== ZNF30 Zinc finger protein 30, Homo sapiens ==

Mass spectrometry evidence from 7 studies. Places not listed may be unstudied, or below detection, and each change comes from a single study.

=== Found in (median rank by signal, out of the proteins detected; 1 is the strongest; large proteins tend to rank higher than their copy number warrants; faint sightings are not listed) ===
RD cells [#3200 of 5100 (1 study)]
Caco-2 cells (Homo sapiens with Severe acute respiratory syndrome coronavirus 2) [#4200 of 7400 (1 study)]
Caco-2 cells [#4300 of 7400 (1 study)]
Calu-3 cells [#4300 of 7400 (1 study)]
Calu-3 cells (Homo sapiens with Severe acute respiratory syndrome coronavirus 2) [#5000 of 7400 (1 study)]
HEK293 cells [#5700 of 8700 (1 study)]

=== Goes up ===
human ASC/TERT1 adipose-derived mesenchymal stem cells carrying an empty vector | osteogenic induction for 14 days vs growth medium (day 0), mock control cells | 3.7× (n=3)
human ASC/TERT1 adipose-derived mesenchymal stem cells carrying a control shRNA vector | osteogenic induction for 14 days vs growth medium (day 0), control shRNA cells | 3.1× (n=3)
human induced pluripotent stem cells 201B7 vs human dermal fibroblasts HDF1388 in culture | iPSC 201B7 vs parental dermal fibroblasts | quantified only in iPSC (n=3)

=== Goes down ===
human Calu-3 cells | SARS-CoV-2 infection (24 h) vs mock | 1.6× (n=3)
human HEK293 cells | BI03058451 (1 µM, 24 h) vs DMSO | 2.5× (n=3)
human HEK293 cells | cycloheximide (100 µg/ml, 24 h) vs DMSO | 2.8× (n=3)
human HEK293 cells | CC-885 (1 µM, 24 h) vs DMSO | 2.6× (n=3)
in vitro polarized macrophages derived from blood monocytes of healthy donors | M1 polarization (LPS + IFN-gamma) vs M2 polarization (IL-4 + IL-13) | 2.4× (n=3)